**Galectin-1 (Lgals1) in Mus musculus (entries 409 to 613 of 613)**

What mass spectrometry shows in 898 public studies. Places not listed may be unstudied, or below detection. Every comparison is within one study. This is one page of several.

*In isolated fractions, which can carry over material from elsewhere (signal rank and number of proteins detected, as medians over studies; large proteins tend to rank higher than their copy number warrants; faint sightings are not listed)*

  early differentiated embryonic stem cells, chromatin [rank 460 of 4200 (1 study)]
  T cells, extracellular vesicles [rank 180 of 620 (1 study)]
  RAW264.7 cells, exosomes [rank 200 of 790 (1 study)]
  lung, soluble fraction [rank 330 of 1900 (1 study)]
  skeletal muscle, insoluble fraction [rank 330 of 1800 (1 study)]
  RAW264.7 cells, culture medium [rank 200 of 680 (1 study)]
  sciatic nerve, myelin [rank 250 of 1000 (1 study)]
  cortical cultures, culture medium [rank 400 of 2500 (1 study)]
  stem cells, chromatin [rank 550 of 4300 (1 study)]
  mesothelial cells, membranes [rank 660 of 6000 (1 study)]
  B16-F10 cells, extracellular vesicles [rank 360 of 1400 (2 studies, 320 to 390)]
  B16-F1 cells, extracellular vesicles [rank 370 of 1500 (1 study)]
  embryonic fibroblasts, chromatin gradient fraction 4 [rank 430 of 1900 (1 study)]
  heart, mitochondria [rank 400 of 1600 (2 studies, 300 to 500)]
  brown adipocytes, mitochondria [rank 570 of 3200 (1 study)]
  gastrocnemius muscle, soluble fraction [rank 690 of 4300 (1 study)]
  MC3T3-E1 cells, matrix vesicles [rank 440 of 1600 (1 study)]
  SCLC cells, extracellular vesicles [rank 550 of 2300 (1 study)]
  J774 macrophages, light membranes [rank 660 of 3100 (1 study)]
  liver, membranes [rank 720 of 3500 (1 study)]
  cerebral cortex, cytosol [rank 1400 of 8200 (1 study)]
  liver, nuclear extract [rank 1200 of 6500 (1 study)]
  spinal cord, insoluble fraction [rank 970 of 3800 (1 study)]
  hippocampus, cytosol [rank 1500 of 7800 (1 study)]
  liver, cytoplasm [rank 1400 of 6600 (1 study)]
  hippocampus, synaptosomes [rank 1400 of 5000 (1 study)]
  cerebral cortex, synaptoneurosomes [rank 2400 of 8600 (1 study)]

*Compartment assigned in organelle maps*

  cytosol [E14TG2a cells, RAW264.7 cells]

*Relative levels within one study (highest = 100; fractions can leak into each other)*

  mesangial cells 100, podocytes 10, glomerular endothelial cells 2
  kidney 100, liver 40, brain 31
  thymus 100, lung 83, spleen 51, kidney 11
  BV-2 cells 100, cultured microglia 61, microglia 1
  kidney 100, liver 43, brain 30
  gonadal adipose tissue 100, subcutaneous white adipose tissue 76, skeletal muscle 50, heart 33, down to liver 2
  sciatic nerve 100, dorsal root ganglion 49, paw skin 20, dorsal spinal cord 8
  fractions of neural stem cells: cytosol 100, whole 52, nucleus 14
  cerebellum 100, septum 71, hippocampus 55, frontal cortex 48, down to striatum 29
  fractions of 4T1 cells: large extracellular vesicles 100, blebbisomes 82, 2800 g pellet 73, small extracellular vesicles 68, down to motile vesicles 45

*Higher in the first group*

  low-quality vs standard-quality feeder layer, medium at 6 h, in conditioned medium of lethally irradiated mouse 3T3-J2 fibroblast feeder cells: 6.6× (n=3)
  low-quality vs standard-quality feeder layer, medium at 16 h, in conditioned medium of lethally irradiated mouse 3T3-J2 fibroblast feeder cells: 2.3× (n=3)
  day 17 vs day 15, in amniotic fluid of mouse fetuses: 4.8× (n=3)
  rapamycin vs no rapamycin, both with anti-IgM + anti-CD40 + IL-4, in primary B cells from mouse lymph nodes, activated in culture: 1.7× (n=3)
  TLR9 ligand added vs none, in wild-type B cells stimulated with anti-IgM and anti-CD40, in splenic CD23+ B cells from mice, purified and stimulated in vitro: 1.9× (n=4)
  TLR9 ligand added vs none, in Rock1 knockout B cells stimulated with anti-IgM and anti-CD40, in splenic CD23+ B cells from mice, purified and stimulated in vitro: 1.6× (n=4)
  blastocyst vs full-grown oocyte, in blastocysts from C57BL/6J female x PWK/PhJ male mice, cultured in vitro from 8-cell embryos vs full-grown oocytes of C57BL/6J female mice: 430× (n=2)
  mTOR inhibitor (2 days) vs normal E4.5, in single pre-implantation mouse embryos: 1.8× (n=5)
  5 days after Trypanosoma brucei brucei infection vs before infection, in control Black mice, in blood plasma of C57BL/6 (Black) mice: 7× (n=4)
  5 days after Trypanosoma brucei brucei infection vs before infection, in haptoglobin-knockout mice, in blood plasma of haptoglobin-knockout mice: 2.2× (n=4)
  12 days after Trypanosoma brucei brucei infection vs before infection, in control Black mice, in blood plasma of C57BL/6 (Black) mice: 2.2× (n=3)
  12 days after Trypanosoma brucei brucei infection vs before infection, in haptoglobin-knockout mice, in blood plasma of haptoglobin-knockout mice: 2.5× (n=3)
  leukemia with heterozygous mutant IL7R vs control pro/pre-B cells, in sorted CD45-intermediate B220-intermediate IgM-negative pro- and pre-B cell precursors from bone marrow of mice: 1.6× (n=3)
  interferon gamma vs untreated, in cultured Kras-driven mouse cancer cells (PMXS vector control line): 1.6× (n=3)
  insulin glargine vs vehicle, in Atm knockout, in cerebellum of adult mice: 2.4× (n=3)
  lysolecithin lesion at 7 dpi vs no injection, in corpus callosum of mice: 5.7× (n=4)
  lysolecithin lesion at 14 dpi vs no injection, in corpus callosum of mice: 3.8× (n=5)
  Yamanaka factor induction (i4F-NES) vs control, in cortex of E15.5 mouse embryos: 3.3× (n=4)
  serum/LIF steady state vs 2iL ground state, in mouse E14Tg2a embryonic stem cells: 6.8× (n=3)
  epiblast-like stem cells (72 h) vs 2iL ground state, in mouse E14Tg2a embryonic stem cells: 2× (n=3)
  2iL to serum/LIF for 7 days vs 2iL, in mouse E14Tg2a embryonic stem cells: 3.5× (n=3)
  XO vs XX wild type, in female 1.8 XX mouse embryonic stem cells: 1.8× (n=6)
  Klhl13 and Dusp9 heterozygous deletion vs XX wild type, in female 1.8 XX mouse embryonic stem cells: 1.7× (n=6)
  wild-type LSD1 rescue vs Lsd1 knockout, in mouse CCE embryonic stem cells: 1.5× (n=4)
  Bud23 knockout (Mck-Cre) vs Cre-negative littermate control, in hearts of 26-day-old Bud23 fl/fl mice: 1.6× (n=3)
  heterozygous Chchd10 mutant knock-in vs wild type, in heart tissue of mice: 1.3× (n=4)
  Alpk3 W1538X mutant (control AAV9) vs wild type, in hearts of adult C57BL/6J mice: 1.6× (n=5)
  desmin knock-out vs wild type, in left ventricular cardiac tissue of six-month-old mice: 1.6× (n=5)
  Rbm20 P635L knock-in vs wild type, in NP-40 soluble fraction of left ventricles of 14-17 week old mice: 1.3× (n=6)
  7 days after traumatic brain injury vs sham, in dentate gyrus bottom of the hippocampus of mice, laser-microdissected: 9.3× (n=3)
  Schistosoma mansoni infection (7 weeks) vs uninfected, in paraffin-embedded ileum of female C57BL/6 mice: 3.7× (n=3)
  7 weeks vs 5 weeks after Schistosoma mansoni infection, in paraffin-embedded ileum of female C57BL/6 mice: 3.5× (n=3)
  high-fat diet-induced obesity vs chow-fed control, in inguinal white adipose tissue of adult male C57BL/6J mice: 3.7× (n=5)
  Coxiella burnetii infection vs uninfected, in extracellular vesicles from J774 mouse macrophage cultures: 1.5×
  unilateral ureteral obstruction vs sham operation, in kidney of adult mice: 8.6× (n=5)
  liver-specific Uox knockout vs control, in kidney of mice with hepatocyte-specific Uox deletion and control mice: 2× (n=6)
  K6W-Ub transgenic vs wild type, at postnatal day 1, in whole lenses of postnatal day 1 C57BL/6J mice: 1.9× (n=3)
  postnatal day 30 vs postnatal day 1, wild type, in whole lenses of postnatal day 30 C57BL/6J mice vs whole lenses of postnatal day 1 C57BL/6J mice: 2.4× (n=3)
  hepatocyte-specific HyD-LIR-Venus expression (Alb-Cre) vs HyD-LIR flox/flox control without Cre, in livers of 5-week-old HyD-LIR flox/flox mice: 5.8×
  CCl4 vs olive oil control, in liver of male C57BL/6 mice: 2.2× (n=3)
  MYC-driven hepatocellular carcinoma (MYC on) vs normal liver (MYC off), in liver of LAP-tTA/tetO-MYC mice: 6× (n=9)
  NRF1 knockout vs control, in liver of adult C57BL/6 mice: 2.5× (n=12)
  hepatocyte GR knockout vs GFP control, unfed at zeitgeber time 12, in liver of adult Nr3c1 fl/fl mice: 2.3× (n=6)
  hepatocyte GR knockout vs GFP control, fed at zeitgeber time 18, in liver of adult Nr3c1 fl/fl mice: 1.8× (n=6)
  hepatocyte Tsc1 knockout with RagA GTP vs wild type, in livers of adult female mice after 24 h fasting: 1.6× (n=4)
  advanced NASH (fibrotic) vs normal, in liver of mice: 2.3× (n=8)
  hepatocyte-specific Atg7 knockout vs control, in cytoplasmic fraction of livers from 3-month-old C57BL/6 mice: 2.4×
  hepatocyte Atg7 knockout with p62 S351A vs control, in cytoplasmic fraction of livers from 3-month-old C57BL/6 mice: 3.1×
  fast food-mimicking diet vs low-fat diet, both at 22 °C for 24 weeks, in liver of adult male mice: 2.2× (n=6)
  high-fat diet vs low-fat diet, in liver of mice: 2.5× (n=5)
  high-fat diet vs normal chow diet, in liver of mice: 2.3× (n=8)
  Nedd4-2 conditional knockout vs control, both on vehicle food, in lungs of adult mice with doxycycline-inducible Nedd4-2 deletion in lung epithelial cells and littermate controls: 1.9× (n=8)
  bleomycin vs saline, in Vcan heterozygous mice, in lung tissue of mice: 4× (n=3)
  bleomycin (21 days) vs PBS, in wild type, in lung of adult C57BL/6J mice: 1.6× (n=3)
  R3327-5'A cell injection (lung metastases) vs PBS injection, in tumor interstitial fluid from lungs of adult mice: 3.4× (n=5)
  brigatinib vs DMSO, in mouse lung tumor-derived cells expressing Eml4-Alk variant 1: 4.2× (n=4)
  lorlatinib vs DMSO, in mouse lung tumor-derived cells expressing Eml4-Alk variant 1: 3.7× (n=4)
  IgE and IL-4 vs untreated, in cultured primary mouse mast cells: 1.7× (n=4)
  IL-4 and IL-33 vs untreated, in cultured primary mouse mast cells: 1.6× (n=4)
  day 21 vs day 7 of osteogenic differentiation, in matrix vesicles isolated from extracellular matrix of MC3T3-E1 mouse osteoblast cultures: 1.8× (n=3)
  Mettl9 knockout vs wild type, in neural stem cells differentiated in culture from mouse E14 embryonic stem cells: 1.6× (n=3)
  valinomycin vs vehicle, in mouse NIH-3T3 fibroblasts: 2.1× (n=3)
  cycloheximide vs control, in mouse NIH/3T3 fibroblasts: 1.8× (n=4)
  postnatal day 15 vs day 10, in oocytes isolated from mouse ovaries: 2.4× (n=6)
  postnatal day 21 vs day 15, in oocytes isolated from mouse ovaries: 2.3× (n=6)
  beta-cell Vps41 knockout vs floxed control, in pancreatic islets of female mice: 3.5× (n=3)
  treated vs untreated, in proximal colon of mice: 1.7× (n=8)
  repeated LPS stimulation (LPS-tolerant) vs single LPS stimulation, in serum-free culture medium (secretome) of mouse RAW264.7 macrophages: 1.7× (n=4)
  IFN-γ activation vs resting, in phagosomes isolated from RAW264.7 mouse macrophages: 7.4× (n=3)
  Mycobacterium abscessus infection vs uninfected, in microvesicles isolated from culture medium of mouse RAW 264.7 macrophages: 1.6× (n=3)
  rd10 retinal degeneration vs wild type, in retinas of young adult C57BL/6J mice raised in the dark until P28 then in cyclic light: 4.1× (n=6)
  Pkp2 conditional knockout vs control, in right ventricle of mice: 1.6× (n=5)
  round spermatids vs late diplotene spermatocytes, in sorted male germ cells from mouse testis: 1.8× (n=3)
  activated (CD11a-positive) vs control (CD11a-negative) CD4+ T cells, in wild-type mice, in flow-sorted splenic CD4+ T cells from Plasmodium chabaudi-infected mice at day 6 of infection: 2.2× (n=3)
  activated (CD11a-positive) vs control (CD11a-negative) CD4+ T cells, in P2rx7 knockout mice, in flow-sorted splenic CD4+ T cells from Plasmodium chabaudi-infected mice at day 6 of infection: 2.5× (n=3)
  high-fat diet vs control diet, in subcutaneous white adipose tissue of adult male C57BL/6 mice: 1.6× (n=6)
  high-fat diet in low responders vs control diet, in subcutaneous white adipose tissue of adult male C57BL/6 mice: 1.6× (n=5)
  smooth muscle-specific LRP1 knockout vs wild type, in superior mesenteric artery of 14-week-old mice: 11× (n=4)
  human aromatase overexpression (AROM+) vs wild type, in testis of 11-month-old male mice: 2× (n=3)
  pathogenic Th2 (TSLP + anti-GITR) vs classical Th2 polarisation, in HDAC1 knockout cells, in in vitro polarised CD4+ T cells from spleen and lymph nodes of mice: 1.4× (n=4)
  HDAC1 knockout vs wild type, under pathogenic Th2 polarisation, in in vitro polarised CD4+ T cells from spleen and lymph nodes of mice: 1.5× (n=3)
  proximal tubule megalin deletion vs Cre-negative control, before cardiac arrest and CPR, in 24 h urine collections from adult LRP2(fl/fl);apoE-Cre mice: 5.1× (n=2)

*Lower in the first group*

  high-fat diet vs regular chow diet, 3 months, in aorta of Ldlr-deficient mice: 1.7× (n=4)
  LPS + IL-4 stimulation vs naive, in primary B cells from mouse lymph nodes, activated in culture: 3.2× (n=3)
  activated vs naive, in primary B cells from mouse lymph nodes: 3.1× (n=3)
  LPS and IL-4 (24 h) vs naive, in CD19+ B cells sorted from lymph nodes of adult C57BL/6 mice: 2.6× (n=3)
  anti-CD40 + IL-4 (40 h) vs naive, in B cells purified from lymph nodes of adult C57BL/6 mice: 3.6× (n=3)
  anti-IgM + anti-CD40 (40 h) vs naive, in B cells purified from lymph nodes of adult C57BL/6 mice: 2× (n=3)
  anti-IgM + anti-CD40 + IL-4 (40 h) vs naive, in B cells purified from lymph nodes of adult C57BL/6 mice: 2.1× (n=3)
  anti-IgM + IL-4 (40 h) vs naive, in B cells purified from lymph nodes of adult C57BL/6 mice: 2.4× (n=3)
  T-cadherin siRNA vs control siRNA, in C2C12 mouse myotubes: 1.5× (n=4)
  CD3/CD28 stimulation for 48 h vs not stimulated, Foxk1 knockout, in CD8+ T cells from wild-type mice: 1.8× (n=4)
  neonatal vs normal-hearing adult, in cochleae of male BALB/c mice vs cochleae of adult male BALB/c mice: 1.8× (n=3)
  DSS colitis day 80 vs healthy, in decellularized extracellular matrix of colon from mice: 1.7× (n=5)
  ZNG1 mutant vs wild type, both with Beng50, in cultured mouse cells with mutant ZNG1 vs cultured mouse cells with wild-type ZNG1: 1.6× (n=4)
  CYLD-deficient vs wild-type, day 4 of reprogramming, in mouse embryonic fibroblasts and early iPSC colonies during reprogramming with Yamanaka factors: 2.4× (n=3)
  48 h of epiblast-like cell induction vs untreated, in mouse embryonic stem cells (E14TG2a) differentiated towards epiblast-like cells: 2.2× (n=4)
  Lsd1 knockout vs wild type, in mouse CCE embryonic stem cells: 1.6× (n=4)
  epiblast-like cells (48 h differentiation) vs naive embryonic stem cells, both wild type, in epiblast-like cells differentiated for 48 h from mouse J1 embryonic stem cells vs naive mouse J1 embryonic stem cells cultured in 2i/LIF: 1.6× (n=3)
  8 weeks high-fat diet vs 8 weeks regular chow, in epididymal visceral white adipose tissue of mice: 4× (n=5)
  4 weeks high-fat diet then 4 weeks chow vs 8 weeks regular chow, in epididymal visceral white adipose tissue of mice: 1.9× (n=5)
  48 h vs 0 h, in mouse embryonic stem cell-derived gastruloids: 1.8× (n=3)
  96 h vs 0 h, in mouse embryonic stem cell-derived gastruloids: 2.6× (n=3)
  120 h vs 0 h, in mouse embryonic stem cell-derived gastruloids: 3.6× (n=3)
  day 4 neutrophils vs day 0 progenitors, control cells, in neutrophils differentiated from mouse Hoxb8 cells for 4 days vs mouse Hoxb8 cell-derived progenitors, before differentiation: 1.7× (n=3)
  LPS (24 h) vs untreated, in immortalized mouse macrophages (wild type): 1.8× (n=3)
  LPS (24 h) vs untreated, in MARCKS knockout cells, in immortalized mouse macrophages with CRISPR MARCKS knockout: 1.9× (n=3)
  wild-type Citrobacter rodentium infection vs uninfected, in intestinal epithelial cells isolated from the colon of mice: 1.8× (n=2)
  differentiated enterocyte-like state (Wnt inhibition with IWP-2) vs crypt-like state (Wnt stimulation with CHIR99021), in culture medium of mini-gut organoids grown from mouse Lgr5+ intestinal stem cells: 2.1× (n=2)
  4 weeks vs 1 week of age, in kidney of C57BL/6J mice: 2.3× (n=10)
  ethanol vs untreated, in wild-type cells, in mouse kidney medullary (KM) cells: 1.5× (n=3)
  Apc/Smad4 intestinal cancer cachexia vs wild-type littermates, males, in liver of C57BL/6N-background mice: 1.4× (n=2)
  NPLC0393 vs no NPLC0393, both with CCl4, in liver of male C57BL/6 mice: 1.3× (n=3)
  4 weeks vs 1 week of age, in liver of C57BL/6J mice: 2.3× (n=10)
  arachidonic acid-rich ARASCO oil diet vs standard HFFC diet, in Faah S268D knock-in mice, in liver of adult mice fed a high-fat, high-fructose, high-cholesterol (HFFC) diet: 1.7× (n=7)
  p62 T352A knock-in vs p62 wild type, both with hepatocyte Atg7 knockout, in cytoplasmic fraction of livers from 3-month-old C57BL/6 mice: 4.3×
  pirfenidone vs vehicle in Nedd4-2 conditional knockout mice, in lungs of adult mice with doxycycline-inducible Nedd4-2 deletion in lung epithelial cells and littermate controls: 1.7× (n=8)
  osmotic stress (sucrose 450 mosm/L, 24 h) vs control medium, both mock transfected, in mouse embryonic fibroblast (MEF) cells: 1.8× (n=5)
  osmotic stress (sucrose 450 mosm/L, 24 h) vs control medium, both Bpgm knockdown, in mouse embryonic fibroblast (MEF) cells: 1.6× (n=5)
  monocytic MDSC vs TAM, in purified monocytic myeloid-derived suppressor cells differentiated ex vivo from bone marrow of C57BL/6 mice vs ex vivo differentiated bone marrow-derived myeloid cells of C57BL/6 mice cultured in B16F0-MCSF conditioned medium: 3.4× (n=3)
  24 h activation with anti-CD3/CD28 vs resting, young mice, in naive CD4+ T cells purified from spleens of mice: 2.4× (n=3)
  E15.5 vs E14, in neocortex lysate of CD-1 mice: 3.9× (n=3)
  postnatal day 5 vs day 2, in oocytes isolated from mouse ovaries: 4× (n=6)
  24 h 2D culture of primary hepatocytes vs whole liver, in primary hepatocytes isolated from liver of adult male C57BL/6NTac mice and 2D-cultured vs liver of adult male C57BL/6NTac mice: 4.9× (n=8)
  Mov10l1 conditional knockout vs littermate control, in testes of adult mice: 1.8× (n=5)

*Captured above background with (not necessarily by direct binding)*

  CD6-Strep-tag pull-down vs untagged wild-type control, both treated 300 s with pervanadate, in Strep-Tactin pull-downs from long-term expanded primary CD4+ T cells of C57BL/6 mice: 2.7× (n=9)
  TBK1 pull-down vs GFP alone, in affinity pull-downs from cultured mouse cells: 4.7× (n=8)
  TUBA4A pull-down vs GFP alone, in affinity pull-downs from cultured mouse cells: 4.7× (n=8)
  Uhrf1-FLAG pull-down vs untagged control, in anti-FLAG pull-downs from DKO_0 mouse embryonic stem cells lacking Dnmt3a/3b after Dnmt1 knockdown reversal: quantified only in Uhrf1-FLAG (n=3)
  EGFP-Fis1 pull-down vs EGFP-OMP25 pull-down, in anti-GFP pull-downs from mouse fibroblasts expressing EGFP-tagged bait: 6.7× (n=3)
  APEX2-CCNF biotinylation with biotin-phenol vs without biotin-phenol, in streptavidin pull-downs from mouse N2a cells stably expressing myc-APEX2-CCNF: 3.9× (n=3)
  TurboID-TTP pull-down vs TurboID alone, both after epoxomicin for 4 h, in streptavidin pull-downs of biotinylated proteins from mouse RAW264.7 macrophage cells expressing TurboID: 2× (n=3)

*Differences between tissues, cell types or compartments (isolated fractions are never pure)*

  MoVes vs large EVs, in extracellular vesicles from mouse 4T1 breast cancer cells: 2.5× lower (n=3)
  brain capillary fraction vs whole brain lysate, in Mus musculus: 3.4× higher (n=4)
  isolated brain endothelial cells vs full brain tissue, in Mus musculus: 2.3× higher (n=4)
  cerebellum vs frontal cortex, in Mus musculus: 2.1× higher (n=8)
  dorsal spinal cord vs dorsal root ganglia, in Mus musculus: 6.1× lower (n=6)
  cranial vs spinal motor neurons, both untreated at 0 h, in Mus musculus: 2.8× higher (n=2)
  BFP-positive vs reporter-negative cells, in FACS-sorted cells from mouse embryonic stem cell-derived gastruloids: 1.6× higher (n=3)
  kidney vs brain, in Mus musculus: 3.2× higher (n=2)
  kidney vs brain, in Mus musculus: 3.3× higher (n=2)
  kidney vs liver, ZT4, in Mus musculus nuclear extract: 7.8× higher (n=3)
  kidney vs liver, ZT7, in Mus musculus nuclear extract: 9.1× higher (n=3)
  lobule layer 8 vs lobule layer 1, in hepatocytes sorted by CD73 and E-cadherin from mouse liver: 47× lower (n=5)
  liver vs brain, in Mus musculus: 1.4× higher (n=2)
  lung vs kidney, in Mus musculus: 6.5× higher (n=3)
  lung vs liver, in Mus musculus membranes: 3.4× higher (n=3)
  lung vs liver, ZT7, in Mus musculus nuclear extract: 18× higher (n=3)
  lung vs liver, ZT10, in Mus musculus nuclear extract: 4.3× higher (n=3)
  mesangial cells vs endothelial cells, in Mus musculus: 51× higher (n=5)
  nucleus vs whole cell input, in mouse neural stem cells: 3.8× lower (n=4)
  nucleus vs cytosol, in mouse neural stem cells: 7.4× lower (n=4)
  sorted mast cells vs total peritoneal exudate cells, in Mus musculus: 9.7× higher (n=6)
  pDC vs cDC1, in Mus musculus: 3.6× higher (n=4)
  pDC vs cDC2, in Mus musculus: 42× higher (n=4)
  podocytes vs endothelial cells, in Mus musculus: 3.8× higher (n=5)
  epithelial cell-enriched fraction vs whole jejunum tissue, in Mus musculus: 11× lower (n=9)
  exosomes vs parental cell lysate, in Mus musculus T-cell blasts: 1.9× lower (n=3)
  CD8+ vs CD4+ T-cell blast lysate, in Mus musculus T-cell blasts: 1.6× higher (n=3)
  thymus vs spleen, in Mus musculus: 1.7× higher (n=3)

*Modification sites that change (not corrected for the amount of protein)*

  S30 phosphorylation (P16045): TNF vs untreated, both insulin-stimulated, in mouse 3T3-L1 adipocytes differentiated in culture: 1.9× higher (n=4)
  S30 phosphorylation (P16045): dexamethasone vs untreated, both unstimulated, in mouse 3T3-L1 adipocytes differentiated in culture: 1.7× higher (n=4)
  S30 phosphorylation (P16045): 32 °C vs 37 °C, both in 350 mOsm/l medium, in quiescent primary lung fibroblasts from mice, grown to confluence in culture: 2.5× lower (n=2)
  S30 phosphorylation (P16045): Fgfr2 lacking exon 18 vs full-length Fgfr2, in mouse NMuMG mammary epithelial cells stably expressing the indicated construct: 1.6× higher (n=4)
  S30 phosphorylation (P16045): Fgfr2 lacking exon 18 fused to Bicc1 vs full-length Fgfr2 fused to Bicc1, in mouse NMuMG mammary epithelial cells stably expressing the indicated construct: 1.6× higher (n=3)
  S8 phosphorylation (P16045): cisplatin (5 µM, 4 h) vs untreated, in mouse embryonic stem cells grown in SILAC medium: 1.8× higher (n=6)
  S8 phosphorylation (P16045): etoposide (0.5 µM, 4 h) vs untreated, in mouse embryonic stem cells grown in SILAC medium: 1.6× higher (n=2)